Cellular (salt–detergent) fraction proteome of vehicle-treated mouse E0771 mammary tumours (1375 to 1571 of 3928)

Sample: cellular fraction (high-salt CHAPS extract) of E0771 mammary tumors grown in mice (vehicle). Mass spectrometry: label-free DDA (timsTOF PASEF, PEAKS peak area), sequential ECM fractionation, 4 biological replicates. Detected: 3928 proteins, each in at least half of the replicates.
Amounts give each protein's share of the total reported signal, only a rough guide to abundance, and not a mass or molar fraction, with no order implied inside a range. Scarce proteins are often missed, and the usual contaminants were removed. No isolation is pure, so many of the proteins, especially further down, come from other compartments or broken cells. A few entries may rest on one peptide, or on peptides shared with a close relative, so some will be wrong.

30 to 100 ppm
- AP2-associated protein kinase 1 (Aak1)
- Lysophosphatidylserine lipase ABHD12 (Abhd12)
- Abl interactor 1 (Abi1)
- Arf-GAP with coiled-coil, ANK repeat and PH domain-containing protein 1 (Acap1)
- Alpha-1,3/1,6-mannosyltransferase ALG2 (Alg2)
- AP-3 complex subunit delta-1 (Ap3d1)
- ADP-ribosylation factor-like protein 2 (Arl2)
- ADP-ribosylation factor-like protein 8A (Arl8a)
- Arsenite methyltransferase (As3mt)
- Copper transport protein ATOX1 (Atox1)
- V-type proton ATPase subunit d 1 (Atp6v0d1)
- V-type proton ATPase subunit E 1 (Atp6v1e1)
- Ataxin-2-like protein (Atxn2l)
- Beta-2-microglobulin (B2m)
- Bone marrow stromal antigen 2 (Bst2)
- Cytidine deaminase (Cda)
- Serine/threonine-protein kinase MRCK beta (Cdc42bpb)
- Clustered mitochondria protein homolog (Cluh)
- N-acylneuraminate cytidylyltransferase (Cmas)
- CKLF-like MARVEL transmembrane domain-containing protein 3 (Cmtm3)
- Cytochrome c oxidase subunit 5B, mitochondrial (Cox5b)
- Ceruloplasmin (Cp)
- Adapter molecule crk (Crk)
- Cold shock domain-containing protein E1 (Csde1)
- Dipeptidyl peptidase 1 (Ctsc)
- Cullin-2 (Cul2)
- Cytochrome b5 (Cyb5a)
- Small ribosomal subunit protein mS29 (Dap3)
- Decorin (Dcn)
- ATP-dependent RNA helicase DDX42 (Ddx42)
- Probable ATP-dependent RNA helicase DDX46 (Ddx46)
- Probable ATP-dependent RNA helicase DDX47 (Ddx47)
- Protein DEK (Dek)
- Dynein axonemal assembly factor 5 (Dnaaf5)
- 5-hydroxymethyl-dUMP N-hydrolase (Dnph1)
- Developmentally-regulated GTP-binding protein 2 (Drg2)
- Cytoplasmic dynein 1 light intermediate chain 2 (Dync1li2)
- Elongation factor-like GTPase 1 (Efl1)
- Translation initiation factor eIF2B subunit delta (Eif2b4)
- Elongin-B (Elob)
- Endoplasmic reticulum membrane protein complex subunit 7 (Emc7)
- Echinoderm microtubule-associated protein-like 2 (Eml2)
- Epidermal growth factor receptor substrate 15-like 1 (Eps15l1)
- Erlin-2 (Erlin2)
- Electron transfer flavoprotein-ubiquinone oxidoreductase, mitochondrial (Etfdh)
- Exosome complex exonuclease RRP42 (Exosc7)
- FAS-associated factor 2 (Faf2)
- NADPH:adrenodoxin oxidoreductase, mitochondrial (Fdxr)
- Far upstream element-binding protein 1 (Fubp1)
- Polypeptide N-acetylgalactosaminyltransferase 1 (Galnt1)
- H/ACA ribonucleoprotein complex subunit 1 (Gar1)
- Elongation factor G, mitochondrial (Gfm1)
- GDP-L-fucose synthase (Gfus)
- Glutaredoxin-3 (Glrx3)
- Cytokine-like nuclear factor N-PAC (Glyr1)
- Glucosamine 6-phosphate N-acetyltransferase (Gnpnat1)
- Golgi reassembly-stacking protein 2 (Gorasp2)
- Glutathione synthetase (Gss)
- General transcription factor IIF subunit 1 (Gtf2f1)
- Glycogenin-1 (Gyg1)
- Histone H1.0 (H1-0)
- H-2 class I histocompatibility antigen, K-B alpha chain (H2-K1)
- GDH/6PGL endoplasmic bifunctional protein (H6pd)
- Very-long-chain (3R)-3-hydroxyacyl-CoA dehydratase 3 (Hacd3)
- Histone acetyltransferase type B catalytic subunit (Hat1)
- Heme-binding protein 1 (Hebp1)
- E3 ubiquitin-protein ligase HECTD1 (Hectd1)
- Probable E3 ubiquitin-protein ligase HERC4 (Herc4)
- 3-hydroxyisobutyryl-CoA hydrolase, mitochondrial (Hibch)
- Hypermethylated in cancer 2 protein (Hic2)
- Hydroxymethylglutaryl-CoA lyase, mitochondrial (Hmgcl)
- Heterochromatin protein 1-binding protein 3 (Hp1bp3)
- Estradiol 17-beta-dehydrogenase 11 (Hsd17b11)
- Insulin-degrading enzyme (Ide)
- Inverted formin-2 (Inf2)
- Inter-alpha-trypsin inhibitor heavy chain H1 (Itih1)
- KH domain-containing, RNA-binding, signal transduction-associated protein 1 (Khdrbs1)
- Importin subunit alpha-3 (Kpna4)
- LanC-like protein 2 (Lancl2)
- Lysocardiolipin acyltransferase 1 (Lclat1)
- U6 snRNA-associated Sm-like protein LSm8 (Lsm8)
- Acyl-protein thioesterase 2 (Lypla2)
- Lysosomal alpha-mannosidase (Man2b1)
- Microtubule-associated protein 1S (Map1s)
- Malignant T-cell-amplified sequence 1 (Mcts1)
- [F-actin]-monooxygenase MICAL1 (Mical1)
- Small ribosomal subunit protein mS27 (Mrps27)
- Small ribosomal subunit protein mS35 (Mrps35)
- Small ribosomal subunit protein uS9m (Mrps9)
- Mitochondrial amidoxime reducing component 2 (Mtarc2)
- Metaxin-1 (Mtx1)
- Murinoglobulin-1 (Mug1)
- Diphosphomevalonate decarboxylase (Mvd)
- Myelin expression factor 2 (Myef2)
- NEDD8-activating enzyme E1 regulatory subunit (Nae1)
- RNA cytidine acetyltransferase (Nat10)
- NAD(P)H-hydrate epimerase (Naxe)
- Nck-associated protein 1 (Nckap1)
- NADH dehydrogenase [ubiquinone] 1 alpha subcomplex subunit 10, mitochondrial (Ndufa10)
- NADH dehydrogenase [ubiquinone] 1 alpha subcomplex subunit 12 (Ndufa12)
- NADH dehydrogenase [ubiquinone] iron-sulfur protein 3, mitochondrial (Ndufs3)
- Cysteine desulfurase (Nfs1)
- N-myc-interactor (Nmi)
- NmrA-like family domain-containing protein 1 (Nmral1)
- NAD(P) transhydrogenase, mitochondrial (Nnt)
- Nuclear receptor-binding protein (Nrbp1)
- 7-methylguanosine phosphate-specific 5'-nucleotidase (Nt5c3b)
- ADP-sugar pyrophosphatase (Nudt5)
- Nuclear pore complex protein Nup133 (Nup133)
- Nuclear pore complex protein Nup98-Nup96 (Nup98)
- Nuclear RNA export factor 1 (Nxf1)
- Oligosaccharyltransferase complex subunit OSTC (Ostc)
- Platelet-activating factor acetylhydrolase IB subunit alpha2 (Pafah1b2)
- Protein mono-ADP-ribosyltransferase PARP14 (Parp14)
- Protein-L-isoaspartate(D-aspartate) O-methyltransferase (Pcmt1)
- Programmed cell death protein 6 (Pdcd6)
- Sister chromatid cohesion protein PDS5 homolog A (Pds5a)
- Membrane-associated progesterone receptor component 2 (Pgrmc2)
- CDP-diacylglycerol--glycerol-3-phosphate 3-phosphatidyltransferase, mitochondrial (Pgs1)
- RNA-binding protein PNO1 (Pno1)
- Periostin (Postn)
- Serine/threonine-protein phosphatase PP1-gamma catalytic subunit (Ppp1cc)
- Protein phosphatase 1 regulatory subunit 7 (Ppp1r7)
- Serine/threonine-protein phosphatase 5 (Ppp5c)
- Serine/threonine-protein phosphatase 6 catalytic subunit (Ppp6c)
- Palmitoyl-protein thioesterase 1 (Ppt1)
- Ribose-phosphate pyrophosphokinase 2 (Prps2)
- Prostaglandin E synthase 2 (Ptges2)
- Serine/threonine-protein phosphatase 2A activator (Ptpa)
- tRNA pseudouridine(38/39) synthase (Pus3)
- Rab3 GTPase-activating protein catalytic subunit (Rab3gap1)
- Rab3 GTPase-activating protein non-catalytic subunit (Rab3gap2)
- Ras-related protein Rab-8A (Rab8a)
- Double-strand-break repair protein rad21 homolog (Rad21)
- Retinoic acid early-inducible protein 1-epsilon (Raet1e)
- Ras-related protein Rap-1A (Rap1a)
- RNA-binding protein 28 (Rbm28)
- Protein RER1 (Rer1)
- Replication factor C subunit 4 (Rfc4)
- Rho-related GTP-binding protein RhoC (Rhoc)
- Ribosomal oxygenase 2 (Riox2)
- Large ribosomal subunit protein eL34 (Rpl34)
- Large ribosomal subunit protein eL36 (Rpl36)
- Ribonuclease P protein subunit p30 (Rpp30)
- U3 small nucleolar RNA-interacting protein 2 (Rrp9)
- Ras suppressor protein 1 (Rsu1)
- Sterol carrier protein 2 (Scp2)
- Retinoid-inducible serine carboxypeptidase (Scpep1)
- Stromal cell-derived factor 2-like protein 1 (Sdf2l1)
- Splicing factor 3B subunit 5 (Sf3b5)
- SH3 domain-binding glutamic acid-rich-like protein 2 (Sh3bgrl2)
- Serine hydroxymethyltransferase, cytosolic (Shmt1)
- Neutral amino acid transporter B(0) (Slc1a5)
- Zinc transporter SLC39A7 (Slc39a7)
- Large neutral amino acids transporter small subunit 1 (Slc7a5)
- STE20-like serine/threonine-protein kinase (Slk)
- SWI/SNF complex subunit SMARCC1 (Smarcc1)
- U1 small nuclear ribonucleoprotein C (Snrpc)
- Signal recognition particle receptor subunit beta (Srprb)
- Serine/arginine-rich splicing factor 5 (Srsf5)
- Cohesin subunit SA-2 (Stag2)
- Signal transducer and transcription activator 6 (Stat6)
- Symplekin (Sympk)
- Nesprin-3 (Syne3)
- Synaptophysin-like protein 1 (Sypl1)
- Transcription elongation regulator 1 (Tcerg1)
- Very-long-chain enoyl-CoA reductase (Tecr)
- Testin (Tes)
- THO complex subunit 2 (Thoc2)
- Thyroid hormone receptor-associated protein 3 (Thrap3)
- Tigger transposable element-derived protein 2 (Tigd2)
- Talin-2 (Tln2)
- Transmembrane 9 superfamily member 4 (Tm9sf4)
- Transportin-3 (Tnpo3)
- Mitochondrial import receptor subunit TOM40 homolog (Tomm40)
- Torsin-3A (Tor3a)
- Tumor protein D54 (Tpd52l2)
- E3 ubiquitin-protein ligase TRIM47 (Trim47)
- Translin-associated protein X (Tsnax)
- Tubulin beta-3 chain (Tubb3)
- Ubiquitin-like domain-containing CTD phosphatase 1 (Ublcp1)
- UBX domain-containing protein 4 (Ubxn4)
- Ubiquitin recognition factor in ER-associated degradation protein 1 (Ufd1)
- UDP-glucuronosyltransferase 1A7 (Ugt1a7)
- E3 ubiquitin-protein ligase UHRF1 (Uhrf1)
- Cytochrome b-c1 complex subunit Rieske, mitochondrial (Uqcrfs1)
- Ubiquitin carboxyl-terminal hydrolase 4 (Usp4)
- U3 small nucleolar RNA-associated protein 14 homolog A (Utp14a)
- Small subunit processome component 20 homolog (Utp20)
- U3 small nucleolar RNA-associated protein 4 homolog (Utp4)
- Vacuolar protein sorting-associated protein 4B (Vps4b)
- WASH complex subunit 4 (Washc4)
- WASH complex subunit 5 (Washc5)
- WD repeat-containing protein 5 (Wdr5)
- Serine/threonine-protein kinase WNK1 (Wnk1)
- CAAX prenyl protease 1 homolog (Zmpste24)
- Zyxin (Zyx)